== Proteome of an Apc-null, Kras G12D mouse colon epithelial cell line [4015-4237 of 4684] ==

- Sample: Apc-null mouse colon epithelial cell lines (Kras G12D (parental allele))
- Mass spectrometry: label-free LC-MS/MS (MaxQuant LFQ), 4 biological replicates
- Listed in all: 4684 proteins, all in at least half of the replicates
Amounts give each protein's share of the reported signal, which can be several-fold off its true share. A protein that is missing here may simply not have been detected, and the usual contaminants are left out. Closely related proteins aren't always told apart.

Gene	Accession	Protein name	Abundance (ppm)	Found in
Agpat5	Q9D1E8	1-acyl-sn-glycerol-3-phosphate acyltransferase epsilon	5.8	4/4
Tns4	Q8BZ33	Tensin-4	5.8	3/4
Orc4	O88708	Origin recognition complex subunit 4	5.8	4/4
Synj2bp	Q9D6K5	Synaptojanin-2-binding protein	5.8	4/4
Dtnb	O70585	Dystrobrevin beta	5.8	3/4
Nde1	Q9CZA6	Nuclear distribution protein nudE homolog 1	5.8	4/4
Tbc1d10b	Q8BHL3	TBC1 domain family member 10B	5.8	3/4
Morc2a	Q69ZX6	ATPase MORC2A	5.8	4/4
Rad18	Q9QXK2	E3 ubiquitin-protein ligase RAD18	5.7	4/4
Crtc2	Q3U182	CREB-regulated transcription coactivator 2	5.7	4/4
Kif14	L0N7N1	Kinesin-like protein KIF14	5.7	4/4
Dgke	Q9R1C6	Diacylglycerol kinase epsilon	5.7	4/4
Usp16	Q99LG0	Ubiquitin carboxyl-terminal hydrolase 16	5.7	4/4
Adgrg1	Q8K209	Adhesion G-protein coupled receptor G1	5.7	4/4
Fer	P70451	Tyrosine-protein kinase Fer	5.7	4/4
Dcbld2	Q91ZV3	Discoidin, CUB and LCCL domain-containing protein 2	5.7	4/4
Stk11ip	Q3TAA7	Serine/threonine-protein kinase 11-interacting protein	5.7	4/4
Ergic3	Q9CQE7	Endoplasmic reticulum-Golgi intermediate compartment protein 3	5.6	3/4
Inpp1	P49442	Inositol polyphosphate 1-phosphatase	5.6	4/4
Sde2	Q8K1J5	Splicing regulator SDE2	5.6	3/4
Col4a1	P02463	Collagen alpha-1(IV) chain	5.6	4/4
Chd8	Q09XV5	Chromodomain-helicase-DNA-binding protein 8	5.6	4/4
Sipa1l1	Q8C0T5	Signal-induced proliferation-associated 1-like protein 1	5.6	4/4
Dusp14	Q9JLY7	Dual specificity protein phosphatase 14	5.6	4/4
Tuba8	Q9JJZ2	Tubulin alpha-8 chain	5.6	4/4
Gdpd1	Q9CRY7	Lysophospholipase D GDPD1	5.6	4/4
Arpc1a	Q9R0Q6	Actin-related protein 2/3 complex subunit 1A	5.5	4/4
Klc3	Q91W40	Kinesin light chain 3	5.5	3/4
Haus5	Q9D786	HAUS augmin-like complex subunit 5	5.5	4/4
Mrpl38	Q8K2M0	Large ribosomal subunit protein mL38	5.5	3/4
Mtco1	P00397	Cytochrome c oxidase subunit 1	5.5	4/4
Mbnl2	Q8C181	Muscleblind-like protein 2	5.5	4/4
Gopc	Q8BH60	Golgi-associated PDZ and coiled-coil motif-containing protein	5.5	4/4
Bcl9l	Q67FY2	B-cell CLL/lymphoma 9-like protein	5.5	4/4
Adam17	Q9Z0F8	Disintegrin and metalloproteinase domain-containing protein 17	5.5	4/4
Nbn	Q9R207	Nibrin	5.5	4/4
Fignl1	Q8BPY9	Fidgetin-like protein 1	5.5	4/4
Ranbp10	Q6VN19	Ran-binding protein 10	5.5	4/4
Ap4b1	Q9WV76	AP-4 complex subunit beta-1	5.4	4/4
Ints6	Q6PCM2	Integrator complex subunit 6	5.4	4/4
Stxbp5	Q8K400	Syntaxin-binding protein 5	5.4	4/4
Tmx4	Q8C0L0	Thioredoxin-related transmembrane protein 4	5.4	4/4
Hax1	O35387	HCLS1-associated protein X-1	5.4	4/4
Abl2	Q4JIM5	Tyrosine-protein kinase ABL2	5.4	4/4
Tmprss11e	Q5S248	Transmembrane protease serine 11E	5.4	3/4
Bloc1s2	Q9CWG9	Biogenesis of lysosome-related organelles complex 1 subunit 2	5.4	3/4
Ssh3	Q8K330	Protein phosphatase Slingshot homolog 3	5.4	4/4
Dhx8	A2A4P0	ATP-dependent RNA helicase DHX8	5.4	4/4
Cth	Q8VCN5	Cystathionine gamma-lyase	5.4	4/4
Ift22	Q9DAI2	Intraflagellar transport protein 22 homolog	5.4	4/4
Gpsm2	Q8VDU0	G-protein-signaling modulator 2	5.4	4/4
Kiaa0319l	Q8K135	Dyslexia-associated protein KIAA0319-like protein	5.4	4/4
Rab4b	Q91ZR1	Ras-related protein Rab-4B	5.4	4/4
Ubp1	Q811S7	Upstream-binding protein 1	5.4	3/4
Mrpl14	Q9D1I6	Large ribosomal subunit protein uL14m	5.3	3/4
Nhsl1	Q8CAF4	NHS-like protein 1	5.3	4/4
Amdhd2	Q8JZV7	N-acetylglucosamine-6-phosphate deacetylase	5.3	3/4
Cnot8	Q9D8X5	CCR4-NOT transcription complex subunit 8	5.3	3/4
Ercc3	P49135	General transcription and DNA repair factor IIH helicase/translocase subunit XPB	5.3	4/4
Isg20	Q9JL16	Interferon-stimulated gene 20 kDa protein	5.3	3/4
Smad3	Q8BUN5	Mothers against decapentaplegic homolog 3	5.3	4/4
Efr3a	Q8BG67	Protein EFR3 homolog A	5.3	4/4
Nfrkb	Q6PIJ4	Nuclear factor related to kappa-B-binding protein	5.3	4/4
Cdca5	Q9CPY3	Sororin	5.3	4/4
Dcp1a	Q91YD3	mRNA-decapping enzyme 1A	5.3	4/4
Tmem106b	Q80X71	Transmembrane protein 106B	5.2	2/4
Gne	Q91WG8	Bifunctional UDP-N-acetylglucosamine 2-epimerase/N-acetylmannosamine kinase	5.2	4/4
Rps6ka1	P18653	Ribosomal protein S6 kinase alpha-1	5.2	4/4
Sin3b	Q62141	Paired amphipathic helix protein Sin3b	5.2	4/4
N4bp3	Q8C7U1	NEDD4-binding protein 3	5.2	4/4
Vps11	Q91W86	Vacuolar protein sorting-associated protein 11 homolog	5.2	4/4
Gca	Q8VC88	Grancalcin	5.2	4/4
Gigyf1	Q99MR1	GRB10-interacting GYF protein 1	5.2	4/4
Gfm2	Q8R2Q4	Ribosome-releasing factor 2, mitochondrial	5.2	4/4
Bloc1s4	Q8VED2	Biogenesis of lysosome-related organelles complex 1 subunit 4	5.2	4/4
Sigirr	Q9JLZ8	Single Ig IL-1-related receptor	5.2	4/4
Dhrsx	Q8VBZ0	Polyprenol dehydrogenase	5.2	4/4
Ppil2	Q9D787	RING-type E3 ubiquitin-protein ligase PPIL2	5.2	4/4
Trmt44	Q9D2Q2	Probable tRNA (uracil-O(2)-)-methyltransferase	5.2	3/4
Ahdc1	Q6PAL7	Transcription factor Gibbin	5.2	4/4
Cdc20	Q9JJ66	Cell division cycle protein 20 homolog	5.2	4/4
Sh3pxd2a	O89032	SH3 and PX domain-containing protein 2A	5.2	4/4
Uchl1	Q9R0P9	Ubiquitin carboxyl-terminal hydrolase isozyme L1	5.2	2/4
Hmces	Q8R1M0	Abasic site processing protein HMCES	5.2	3/4
Rpp25l	Q99JH1	Ribonuclease P protein subunit p25-like protein	5.2	4/4
Gpatch8	A2A6A1	G patch domain-containing protein 8	5.1	4/4
Rdh13	Q8CEE7	Retinol dehydrogenase 13	5.1	3/4
Ephb4	P54761	Ephrin type-B receptor 4	5.1	4/4
Rrp15	Q9CYX7	RRP15-like protein	5.1	4/4
Ccdc25	Q78PG9	Coiled-coil domain-containing protein 25	5.1	4/4
Slc25a22	Q9D6M3	Mitochondrial glutamate carrier 1	5.1	4/4
Dusp12	Q9D0T2	Dual specificity protein phosphatase 12	5.1	4/4
Fpgs	P48760	Folylpolyglutamate synthase, mitochondrial	5.1	2/4
Rc3h1	Q4VGL6	Roquin-1	5.1	4/4
Ireb2	Q811J3	Iron-responsive element-binding protein 2	5.1	3/4
Usp30	Q3UN04	Ubiquitin carboxyl-terminal hydrolase 30	5.1	4/4
Rnf114	Q9ET26	E3 ubiquitin-protein ligase RNF114	5.1	2/4
Micu1	Q8VCX5	Calcium uptake protein 1, mitochondrial	5.1	4/4
Med29	Q9DB91	Mediator of RNA polymerase II transcription subunit 29	5.1	4/4
Rangrf	Q9JIB0	Ran guanine nucleotide release factor	5.1	4/4
Srpk2	O54781	SRSF protein kinase 2	5	4/4
Tbrg1	Q3UB74	Transforming growth factor beta regulator 1	5	4/4
Frk	Q922K9	Tyrosine-protein kinase FRK	5	4/4
Fam162a	Q9D6U8	Protein FAM162A	5	3/4
Vill	Q91YD6	Villin-like protein	5	4/4
Rap2c	Q8BU31	Ras-related protein Rap-2c	5	3/4
Dnajc21	E9Q8D0	DnaJ homolog subfamily C member 21	5	4/4
Ptpmt1	Q66GT5	Phosphatidylglycerophosphatase and protein-tyrosine phosphatase 1	5	4/4
Map3k2	Q61083	Mitogen-activated protein kinase kinase kinase 2	5	4/4
Mrpl2	Q9D773	Large ribosomal subunit protein uL2m	5	4/4
Gemin2	Q9CQQ4	Gem-associated protein 2	5	4/4
Katnb1	Q8BG40	Katanin p80 WD40 repeat-containing subunit B1	5	3/4
Itm2b	O89051	Integral membrane protein 2B	5	4/4
Pakap	O54931	PALM2-AKAP2 fusion protein	5	4/4
Mrps16	Q9CPX7	Small ribosomal subunit protein bS16m	5	4/4
Stk25	Q9Z2W1	Serine/threonine-protein kinase 25	5	3/4
Pip4k2a	O70172	Phosphatidylinositol 5-phosphate 4-kinase type-2 alpha	5	4/4
Cdk12	Q14AX6	Cyclin-dependent kinase 12	5	4/4
Dpcd	Q8BPA8	Protein DPCD	5	3/4
Exosc9	Q9JHI7	Exosome complex component RRP45	5	4/4
Mapkap1	Q8BKH7	Target of rapamycin complex 2 subunit MAPKAP1	5	4/4
Nucks1	Q80XU3	Nuclear ubiquitous casein and cyclin-dependent kinase substrate 1	5	4/4
Ubr7	Q8BU04	Putative E3 ubiquitin-protein ligase UBR7	5	4/4
Ttc5	Q99LG4	Tetratricopeptide repeat protein 5	5	3/4
Pold3	Q9EQ28	DNA polymerase delta subunit 3	4.9	4/4
Acap2	Q6ZQK5	Arf-GAP with coiled-coil, ANK repeat and PH domain-containing protein 2	4.9	4/4
Setd2	E9Q5F9	Histone-lysine N-methyltransferase SETD2	4.9	3/4
Rab27b	Q99P58	Ras-related protein Rab-27B	4.9	4/4
Thbd	P15306	Thrombomodulin	4.9	4/4
Abcg2	Q7TMS5	Broad substrate specificity ATP-binding cassette transporter ABCG2	4.9	4/4
Snx8	Q8CFD4	Sorting nexin-8	4.9	4/4
Crbn	Q8C7D2	Protein cereblon	4.9	4/4
Q91WD4	Q91WD4	UPF0415 protein C7orf25 homolog	4.9	4/4
Nabp2	Q8R2Y9	SOSS complex subunit B1	4.9	4/4
Rap1a	P62835	Ras-related protein Rap-1A	4.9	3/4
Q5EBG8	Q5EBG8	Uncharacterized protein C1orf50 homolog	4.9	3/4
Bcl2l15	Q08ED0	Bcl-2-like protein 15	4.9	3/4
Polr3b	P59470	DNA-directed RNA polymerase III subunit RPC2	4.9	4/4
Pom121	Q8K3Z9	Nuclear envelope pore membrane protein POM 121	4.9	4/4
Trmt11	Q9CWH5	tRNA (guanine(10)-N(2))-methyltransferase TRMT11	4.8	3/4
Elmo3	Q8BYZ7	Engulfment and cell motility protein 3	4.8	4/4
Hibch	Q8QZS1	3-hydroxyisobutyryl-CoA hydrolase, mitochondrial	4.8	4/4
Fdft1	P53798	Squalene synthase	4.8	3/4
Tmsb4x	P20065	Thymosin beta-4	4.8	2/4
Washc1	Q8VDD8	WASH complex subunit 1	4.8	4/4
Stambp	Q9CQ26	STAM-binding protein	4.8	4/4
Znf330	Q922H9	Zinc finger protein 330	4.8	4/4
Tbl1xr1	Q8BHJ5	F-box-like/WD repeat-containing protein TBL1XR1	4.8	2/4
Adamts1	P97857	A disintegrin and metalloproteinase with thrombospondin motifs 1	4.8	3/4
Wipf2	Q6PEV3	WAS/WASL-interacting protein family member 2	4.8	4/4
Med22	Q62276	Mediator of RNA polymerase II transcription subunit 22	4.7	4/4
Runx1	Q03347	Runt-related transcription factor 1	4.7	4/4
Klhl11	Q8CE33	Kelch-like protein 11	4.7	4/4
Stard4	Q99JV5	StAR-related lipid transfer protein 4	4.7	4/4
Ythdc1	E9Q5K9	YTH domain-containing protein 1	4.7	3/4
Tulp3	O88413	Tubby-related protein 3	4.7	4/4
Sh3gl2	Q62420	Endophilin-A1	4.7	4/4
Hras	Q61411	GTPase HRas	4.7	3/4
Focad	A2AKG8	Focadhesin	4.7	4/4
Prkacb	P68181	cAMP-dependent protein kinase catalytic subunit beta	4.7	4/4
Tmem132a	Q922P8	Transmembrane protein 132A	4.7	4/4
Cdk5rap3	Q99LM2	CDK5 regulatory subunit-associated protein 3	4.7	4/4
Rhob	P62746	Rho-related GTP-binding protein RhoB	4.7	4/4
Ibtk	Q6ZPR6	Inhibitor of Bruton tyrosine kinase	4.7	4/4
Haus1	Q8BHX1	HAUS augmin-like complex subunit 1	4.7	4/4
Cdr2	P97817	Cerebellar degeneration-related protein 2	4.7	4/4
Mif4gd	Q3UBZ5	MIF4G domain-containing protein	4.6	3/4
Mib1	Q80SY4	E3 ubiquitin-protein ligase MIB1	4.6	4/4
Nmnat1	Q9EPA7	Nicotinamide/nicotinic acid mononucleotide adenylyltransferase 1	4.6	4/4
Inpp5b	Q8K337	Type II inositol 1,4,5-trisphosphate 5-phosphatase	4.6	4/4
Rmi1	Q9D4G9	RecQ-mediated genome instability protein 1	4.6	3/4
Ap4m1	Q9JKC7	AP-4 complex subunit mu-1	4.6	3/4
Ric1	Q69ZJ7	Guanine nucleotide exchange factor subunit RIC1	4.6	3/4
Spty2d1	Q68FG3	Protein SPT2 homolog	4.6	4/4
Snupn	Q80W37	Snurportin-1	4.6	4/4
Iqsec1	Q8R0S2	IQ motif and SEC7 domain-containing protein 1	4.6	4/4
Armh3	Q6PD19	Armadillo-like helical domain-containing protein 3	4.6	3/4
Tead1	P30051	Transcriptional enhancer factor TEF-1	4.6	3/4
Commd1	Q8K4M5	COMM domain-containing protein 1	4.6	3/4
Wac	Q924H7	WW domain-containing adapter protein with coiled-coil	4.6	4/4
Mapk11	Q9WUI1	Mitogen-activated protein kinase 11	4.6	3/4
Ankib1	Q6ZPS6	Ankyrin repeat and IBR domain-containing protein 1	4.6	3/4
Lats1/Lats2	Q8BYR2	Serine/threonine-protein kinase LATS1	4.6	4/4
Igf1r	Q60751	Insulin-like growth factor 1 receptor	4.6	4/4
Fyttd1	Q91Z49	UAP56-interacting factor	4.5	4/4
Nop10	Q9CQS2	H/ACA ribonucleoprotein complex subunit 3	4.5	2/4
Ska2	Q9CR46	SKA complex subunit 2	4.5	4/4
Crebbp	P45481	Histone lysine acetyltransferase CREBBP	4.5	4/4
Rnaseh2c	Q9CQ18	Ribonuclease H2 subunit C	4.5	4/4
Mta3	Q924K8	Metastasis-associated protein MTA3	4.5	4/4
Cdkn2aipnl	Q9D211	CDKN2AIP N-terminal-like protein	4.5	3/4
Ctu1	Q99J10	Cytoplasmic tRNA 2-thiolation protein 1	4.5	4/4
Acsf3	Q3URE1	Malonate--CoA ligase ACSF3, mitochondrial	4.5	4/4
Ppox	P51175	Protoporphyrinogen oxidase	4.5	4/4
Ccdc88a	Q5SNZ0	Girdin	4.5	2/4
Smap2	Q7TN29	Stromal membrane-associated protein 2	4.5	4/4
Gpat4	Q8K2C8	Glycerol-3-phosphate acyltransferase 4	4.5	4/4
Vangl1	Q80Z96	Vang-like protein 1	4.5	4/4
Dsn1	Q9CYC5	Kinetochore-associated protein DSN1 homolog	4.5	4/4
B4galt3	Q91YY2	Beta-1,4-galactosyltransferase 3	4.5	4/4
Ezh2	Q61188	Histone-lysine N-methyltransferase EZH2	4.4	4/4
Nipsnap1	O55125	Protein NipSnap homolog 1	4.4	4/4
Bcar3	Q9QZK2	Breast cancer anti-estrogen resistance protein 3 homolog	4.4	4/4
Hltf	Q6PCN7	Helicase-like transcription factor	4.4	4/4
Ctnnal1	O88327	Alpha-catulin	4.4	4/4
Mcat	Q8R3F5	Malonyl-CoA-acyl carrier protein transacylase, mitochondrial	4.4	2/4
Yif1b	Q9CX30	Protein YIF1B	4.4	4/4
Prpf18	Q8BM39	Pre-mRNA-splicing factor 18	4.4	4/4
Vars2	Q3U2A8	Valine--tRNA ligase, mitochondrial	4.4	4/4
Vrk2	Q8BN21	Serine/threonine-protein kinase VRK2	4.4	3/4
Sipa1	P46062	Signal-induced proliferation-associated protein 1	4.4	4/4
Ifrd1	P19182	Interferon-related developmental regulator 1	4.3	4/4
Fbxo30	Q8BJL1	F-box only protein 30	4.3	3/4
Ralgps2	Q9ERD6	Ras-specific guanine nucleotide-releasing factor RalGPS2	4.3	4/4
Ano10	Q8BH79	Anoctamin-10	4.3	3/4
Ak4	Q9WUR9	Adenylate kinase 4, mitochondrial	4.3	2/4
Mdp1	Q9D967	Magnesium-dependent phosphatase 1	4.3	3/4
Mpdz	Q8VBX6	Multiple PDZ domain protein	4.3	4/4
Mitd1	Q8VDV8	MIT domain-containing protein 1	4.3	3/4
Scarb1	Q61009	Scavenger receptor class B member 1	4.3	4/4
Csf1	P07141	Macrophage colony-stimulating factor 1	4.3	3/4
Tmem259	Q8CIV2	Membralin	4.3	4/4
Twnk	Q8CIW5	Twinkle mtDNA helicase	4.3	4/4